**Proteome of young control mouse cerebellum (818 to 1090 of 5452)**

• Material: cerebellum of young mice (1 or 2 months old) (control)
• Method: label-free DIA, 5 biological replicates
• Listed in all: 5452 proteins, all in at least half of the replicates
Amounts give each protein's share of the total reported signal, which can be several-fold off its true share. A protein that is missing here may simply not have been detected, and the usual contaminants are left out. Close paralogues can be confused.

symbol	protein	abundance (%)
Gpd1l	Glycerol-3-phosphate dehydrogenase 1-like protein	0.018
Pkp4	Plakophilin-4	0.018
Dlg1	Disks large homolog 1	0.018
Hspa12a	Heat shock 70 kDa protein 12A	0.018
Bola2	BolA-like protein 2	0.018
Gad1	Glutamate decarboxylase 1	0.018
Cenpv	Centromere protein V	0.018
Lgi1	Leucine-rich glioma-inactivated protein 1	0.018
L1cam	Neural cell adhesion molecule L1	0.018
Inpp4a	Inositol polyphosphate-4-phosphatase type I A	0.018
Pcbp3	Poly(rC)-binding protein 3	0.018
Nsfl1c	NSFL1 cofactor p47	0.018
Acad9	Complex I assembly factor ACAD9, mitochondrial	0.018
Gnas	Guanine nucleotide-binding protein G(s) subunit alpha isoforms short	0.018
Ppp1r1b	Protein phosphatase 1 regulatory subunit 1B	0.017
Ncdn	Neurochondrin	0.017
Erp44	Endoplasmic reticulum resident protein 44	0.017
Tf	Serotransferrin	0.017
Ppm1a	Protein phosphatase 1A	0.017
Elavl1	ELAV-like protein 1	0.017
Sart3	Spliceosome associated factor 3, U4/U6 recycling protein	0.017
Rab3c	Ras-related protein Rab-3C	0.017
Xpo1	Exportin-1	0.017
Kif1a	Kinesin-like protein KIF1A	0.017
Rack1	Small ribosomal subunit protein RACK1	0.017
Atp5mf	ATP synthase F(0) complex subunit f, mitochondrial	0.017
Sf3b3	Splicing factor 3B subunit 3	0.017
Sars1	Serine--tRNA ligase, cytoplasmic	0.017
Nme2	Nucleoside diphosphate kinase B	0.017
Arhgap26	Rho GTPase-activating protein 26	0.017
Agap3	Arf-GAP with GTPase, ANK repeat and PH domain-containing protein 3	0.017
Atp6v1c1	V-type proton ATPase subunit C 1	0.017
Gpsm1	G-protein-signaling modulator 1	0.017
Ddx6	Probable ATP-dependent RNA helicase DDX6	0.017
Lypla1	Acyl-protein thioesterase 1	0.017
Scn2a	Sodium channel protein type 2 subunit alpha	0.017
Glod4	Glyoxalase domain-containing protein 4	0.017
Ccar2	Cell cycle and apoptosis regulator protein 2	0.017
Ndufs2	NADH dehydrogenase [ubiquinone] iron-sulfur protein 2, mitochondrial	0.017
Rplp0	Large ribosomal subunit protein uL10	0.017
Stxbp5	Syntaxin-binding protein 5	0.016
Gnl1	Guanine nucleotide-binding protein-like 1	0.016
Anp32b	Acidic leucine-rich nuclear phosphoprotein 32 family member B	0.016
Rph3a	Rabphilin-3A	0.016
Magoh/Magohb	Protein mago nashi homolog	0.016
Serpinb6	Serpin B6	0.016
Ado	2-aminoethanethiol dioxygenase	0.016
Hnrnph1	Heterogeneous nuclear ribonucleoprotein H	0.016
Mobp	Myelin-associated oligodendrocyte basic protein	0.016
Slc7a5	Large neutral amino acids transporter small subunit 1	0.016
Copb2	Coatomer subunit beta'	0.016
Nipsnap2	Protein NipSnap homolog 2	0.016
Gabarapl2	Gamma-aminobutyric acid receptor-associated protein-like 2	0.016
Rps11	Small ribosomal subunit protein uS17	0.016
Ganab	Neutral alpha-glucosidase AB	0.016
Crk	Adapter molecule crk	0.016
Cap1	Adenylyl cyclase-associated protein 1	0.016
Cacna2d1	Voltage-dependent calcium channel subunit alpha-2/delta-1	0.016
Cops4	COP9 signalosome complex subunit 4	0.016
Chmp2a	Charged multivesicular body protein 2a	0.016
Mapk3	Mitogen-activated protein kinase 3	0.016
Rab5c	Ras-related protein Rab-5C	0.016
Pdhx	Pyruvate dehydrogenase protein X component, mitochondrial	0.016
Fam162a	Protein FAM162A	0.016
Gria2	Glutamate receptor 2	0.016
Cdv3	Protein CDV3	0.016
Ckap4	Cytoskeleton-associated protein 4	0.016
Lnpk	Endoplasmic reticulum junction formation protein lunapark	0.016
Timm10	Mitochondrial import inner membrane translocase subunit Tim10	0.016
Acaa2	3-ketoacyl-CoA thiolase, mitochondrial	0.016
Rtn4	Reticulon-4	0.016
Pygm	Glycogen phosphorylase, muscle form	0.016
Pdcd6ip	Programmed cell death 6-interacting protein	0.016
Nup98	Nuclear pore complex protein Nup98-Nup96	0.016
H2ac20/Hist2h2aa1	Histone H2A type 2-C	0.016
Cask	Peripheral plasma membrane protein CASK	0.016
Lgalsl	Galectin-related protein	0.016
Erc1	ELKS/Rab6-interacting/CAST family member 1	0.016
Trio	Triple functional domain protein	0.016
Ndufa7	NADH dehydrogenase [ubiquinone] 1 alpha subcomplex subunit 7	0.016
Srrm2	Serine/arginine repetitive matrix protein 2	0.016
Psma2	Proteasome subunit alpha type-2	0.016
Ube2l3	Ubiquitin-conjugating enzyme E2 L3	0.016
Adprs	ADP-ribosylhydrolase ARH3	0.016
Rars1	Arginine--tRNA ligase, cytoplasmic	0.016
Eif3c	Eukaryotic translation initiation factor 3 subunit C	0.015
Fam120c	Constitutive coactivator of PPAR-gamma-like protein 2	0.015
Emc1	ER membrane protein complex subunit 1	0.015
Tuba8	Tubulin alpha-8 chain	0.015
Tubb3	Tubulin beta-3 chain	0.015
Eloc	Elongin-C	0.015
Ndufb9	NADH dehydrogenase [ubiquinone] 1 beta subcomplex subunit 9	0.015
Dhx15	ATP-dependent RNA helicase DHX15	0.015
Rdx	Radixin	0.015
Npm1	Nucleophosmin	0.015
Gria4	Glutamate receptor 4	0.015
Acadvl	Very long-chain specific acyl-CoA dehydrogenase, mitochondrial	0.015
Tln2	Talin-2	0.015
Epb41l3	Band 4.1-like protein 3	0.015
Rogdi	Protein rogdi homolog	0.015
Prpsap2	Phosphoribosyl pyrophosphate synthase-associated protein 2	0.015
Gnb5	Guanine nucleotide-binding protein subunit beta-5	0.015
Ahsa1	Activator of 90 kDa heat shock protein ATPase homolog 1	0.015
Dctn1	Dynactin subunit 1	0.015
Camk2g	Calcium/calmodulin-dependent protein kinase type II subunit gamma	0.015
Coa3	Cytochrome c oxidase assembly factor 3 homolog, mitochondrial	0.015
Dlg4	Disks large homolog 4	0.015
Als2	Alsin	0.015
Llgl1	Lethal(2) giant larvae protein homolog 1	0.015
Myh9	Myosin-9	0.015
Nae1	NEDD8-activating enzyme E1 regulatory subunit	0.015
Coro2b	Coronin-2B	0.015
Hibch	3-hydroxyisobutyryl-CoA hydrolase, mitochondrial	0.015
Cntnap2	Contactin-associated protein-like 2	0.015
Apeh	Acylamino-acid-releasing enzyme	0.015
Rpl3	Large ribosomal subunit protein uL3	0.015
Gnai2	Guanine nucleotide-binding protein G(i) subunit alpha-2	0.015
Phpt1	14 kDa phosphohistidine phosphatase	0.015
Khdrbs1	KH domain-containing, RNA-binding, signal transduction-associated protein 1	0.015
Coro1b	Coronin-1B	0.015
Thop1	Thimet oligopeptidase	0.015
Ppp1r12a	Protein phosphatase 1 regulatory subunit 12A	0.015
Aldh4a1	Delta-1-pyrroline-5-carboxylate dehydrogenase, mitochondrial	0.015
Ivd	Isovaleryl-CoA dehydrogenase, mitochondrial	0.015
Bag6	Large proline-rich protein BAG6	0.015
Cpne9	Copine-9	0.015
Uba2	SUMO-activating enzyme subunit 2	0.015
Rufy3	Protein RUFY3	0.015
Pycr3	Pyrroline-5-carboxylate reductase 3	0.015
Cadm1	Cell adhesion molecule 1	0.015
Snx27	Sorting nexin-27	0.015
Mapk8ip3	C-Jun-amino-terminal kinase-interacting protein 3	0.015
Nrxn1	Neurexin-1	0.015
Gstk1	Glutathione S-transferase kappa 1	0.015
Psat1	Phosphoserine aminotransferase	0.015
Lpgat1	Acyl-CoA:lysophosphatidylglycerol acyltransferase 1	0.015
Ndufs5	NADH dehydrogenase [ubiquinone] iron-sulfur protein 5	0.015
Psmc1	26S proteasome regulatory subunit 4	0.014
Slc44a1	Choline transporter-like protein 1	0.014
Pfkp	ATP-dependent 6-phosphofructokinase, platelet type	0.014
Hnrnpdl	Heterogeneous nuclear ribonucleoprotein D-like	0.014
Dtna	Dystrobrevin alpha	0.014
Tecr	Very-long-chain enoyl-CoA reductase	0.014
Setd7	Histone-lysine N-methyltransferase SETD7	0.014
Capn2	Calpain-2 catalytic subunit	0.014
Ddost	Dolichyl-diphosphooligosaccharide--protein glycosyltransferase 48 kDa subunit	0.014
Ufm1	Ubiquitin-fold modifier 1	0.014
Snrpb/Snrpn	Small nuclear ribonucleoprotein-associated protein B	0.014
Plcxd3	PI-PLC X domain-containing protein 3	0.014
Prep	Prolyl endopeptidase	0.014
Rpl17	Large ribosomal subunit protein uL22	0.014
Srrt	Serrate RNA effector molecule homolog	0.014
Pea15	Astrocytic phosphoprotein PEA-15	0.014
Rpl23	Large ribosomal subunit protein uL14	0.014
Hmgcl	Hydroxymethylglutaryl-CoA lyase, mitochondrial	0.014
Ap3b2	AP-3 complex subunit beta-2	0.014
Stmn1	Stathmin	0.014
Eif2s3x	Eukaryotic translation initiation factor 2 subunit 3, X-linked	0.014
Rab14	Ras-related protein Rab-14	0.014
Cyth2	Cytohesin-2	0.014
Lancl2	LanC-like protein 2	0.014
Smc1a	Structural maintenance of chromosomes protein 1A	0.014
Ilf3	Interleukin enhancer-binding factor 3	0.014
Ddb1	DNA damage-binding protein 1	0.014
Ccar1	Cell division cycle and apoptosis regulator protein 1	0.014
Sec23ip	SEC23-interacting protein	0.014
Pitpna	Phosphatidylinositol transfer protein alpha isoform	0.014
Ncan	Neurocan core protein	0.014
Pafah1b3	Platelet-activating factor acetylhydrolase IB subunit alpha1	0.014
Psma1	Proteasome subunit alpha type-1	0.014
Hars1	Histidine--tRNA ligase, cytoplasmic	0.014
Actr1a	Alpha-centractin	0.014
Cstb	Cystatin-B	0.014
Lypla2	Acyl-protein thioesterase 2	0.014
Armc1	Armadillo repeat-containing protein 1	0.014
Tmem163	Transmembrane protein 163	0.014
Ndufa12	NADH dehydrogenase [ubiquinone] 1 alpha subcomplex subunit 12	0.014
Pfas	Phosphoribosylformylglycinamidine synthase	0.014
Erlin2	Erlin-2	0.014
Ppme1	Protein phosphatase methylesterase 1	0.014
Mprip	Myosin phosphatase Rho-interacting protein	0.014
Pacs1	Phosphofurin acidic cluster sorting protein 1	0.014
Eif4a2	Eukaryotic initiation factor 4A-II	0.014
Csde1	Cold shock domain-containing protein E1	0.014
Prkcb	Protein kinase C beta type	0.014
Canx	Calnexin	0.014
Map2k4	Dual specificity mitogen-activated protein kinase kinase 4	0.014
Wdr13	WD repeat-containing protein 13	0.014
Apip	Methylthioribulose-1-phosphate dehydratase	0.013
Dnaja1	DnaJ homolog subfamily A member 1	0.013
Gng2	Guanine nucleotide-binding protein G(I)/G(S)/G(O) subunit gamma-2	0.013
Rpl34	Large ribosomal subunit protein eL34	0.013
Kiaa0513	Uncharacterized protein KIAA0513	0.013
Cars1	Cysteine--tRNA ligase, cytoplasmic	0.013
S100b	Protein S100-B	0.013
Pcnp	PEST proteolytic signal-containing nuclear protein	0.013
Slc25a18	Mitochondrial glutamate carrier 2	0.013
Mmut	Methylmalonyl-CoA mutase, mitochondrial	0.013
Prpf8	Pre-mRNA-processing-splicing factor 8	0.013
Yars1	Tyrosine--tRNA ligase, cytoplasmic	0.013
Dnajc11	DnaJ homolog subfamily C member 11	0.013
Dagla	Diacylglycerol lipase-alpha	0.013
Src	Proto-oncogene tyrosine-protein kinase Src	0.013
Oat	Ornithine aminotransferase, mitochondrial	0.013
Dhrs1	Dehydrogenase/reductase SDR family member 1	0.013
Psmc6	26S proteasome regulatory subunit 10B	0.013
Spock2	Testican-2	0.013
Flot1	Flotillin-1	0.013
Cdc5l	Cell division cycle 5-like protein	0.013
Por	NADPH--cytochrome P450 reductase	0.013
Gspt1	Eukaryotic peptide chain release factor GTP-binding subunit ERF3A	0.013
Nt5c	5'(3')-deoxyribonucleotidase, cytosolic type	0.013
Ndufb10	NADH dehydrogenase [ubiquinone] 1 beta subcomplex subunit 10	0.013
Phactr1	Phosphatase and actin regulator 1	0.013
Shank2	SH3 and multiple ankyrin repeat domains protein 2	0.013
Samm50	Sorting and assembly machinery component 50 homolog	0.013
Septin8	Septin-8	0.013
Dlg2	Disks large homolog 2	0.013
Timm8a1	Mitochondrial import inner membrane translocase subunit Tim8 A	0.013
Nova1	RNA-binding protein Nova-1	0.013
Arl6ip5	PRA1 family protein 3	0.013
Asph	Aspartyl/asparaginyl beta-hydroxylase	0.013
Mink1	Misshapen-like kinase 1	0.013
Pak2	Serine/threonine-protein kinase PAK 2	0.013
Psma5	Proteasome subunit alpha type-5	0.013
Fkbp4	Peptidyl-prolyl cis-trans isomerase FKBP4	0.013
Caskin1	Caskin-1	0.013
Ajm1	Apical junction component 1 homolog	0.013
Arf3/Arf1	ADP-ribosylation factor 3	0.013
Atic	Bifunctional purine biosynthesis protein ATIC	0.013
Ppp5c	Serine/threonine-protein phosphatase 5	0.013
Dctn3	Dynactin subunit 3	0.013
Decr1	2,4-dienoyl-CoA reductase [(3E)-enoyl-CoA-producing], mitochondrial	0.013
Rab6a	Ras-related protein Rab-6A	0.013
Vars1	Valine--tRNA ligase	0.013
Eif4a3	Eukaryotic initiation factor 4A-III	0.013
Gnb4	Guanine nucleotide-binding protein subunit beta-4	0.013
Adk	Adenosine kinase	0.013
Chpt1	Cholinephosphotransferase 1	0.013
Tcerg1	Transcription elongation regulator 1	0.013
Dlgap4	Disks large-associated protein 4	0.013
Zfr	Zinc finger RNA-binding protein	0.013
Cbs	Cystathionine beta-synthase	0.013
Dek	Protein DEK	0.013
Rad23b	UV excision repair protein RAD23 homolog B	0.013
Lsm8	U6 snRNA-associated Sm-like protein LSm8	0.013
Mgll	Monoglyceride lipase	0.013
App	Amyloid-beta precursor protein	0.013
Top1	DNA topoisomerase 1	0.012
Isoc2a	Isochorismatase domain-containing protein 2A	0.012
Aco1	Cytoplasmic aconitate hydratase	0.012
Gls2	Glutaminase liver isoform, mitochondrial	0.012
Kyat3	Kynurenine--oxoglutarate transaminase 3	0.012
Timm13	Mitochondrial import inner membrane translocase subunit Tim13	0.012
Vcl	Vinculin	0.012
Dpp6	A-type potassium channel modulatory protein DPP6	0.012
Alyref	THO complex subunit 4	0.012
Qki	KH domain-containing RNA-binding protein QKI	0.012
Hapln4	Hyaluronan and proteoglycan link protein 4	0.012
Dnpep	Aspartyl aminopeptidase	0.012
Gps1	COP9 signalosome complex subunit 1	0.012
Hibadh	3-hydroxyisobutyrate dehydrogenase, mitochondrial	0.012
Eps15l1	Epidermal growth factor receptor substrate 15-like 1	0.012
Fdps	Farnesyl pyrophosphate synthase	0.012
Lrpprc	Leucine-rich PPR motif-containing protein, mitochondrial	0.012
Snrnp200	U5 small nuclear ribonucleoprotein 200 kDa helicase	0.012
Mcu	Calcium uniporter protein, mitochondrial	0.012
Celf1	CUGBP Elav-like family member 1	0.012
Mcam	Cell surface glycoprotein MUC18	0.012
Ppil1	Peptidyl-prolyl cis-trans isomerase-like 1	0.012
Nfib	Nuclear factor 1 B-type	0.012
Dnajc5	DnaJ homolog subfamily C member 5	0.012
Twf1	Twinfilin-1	0.012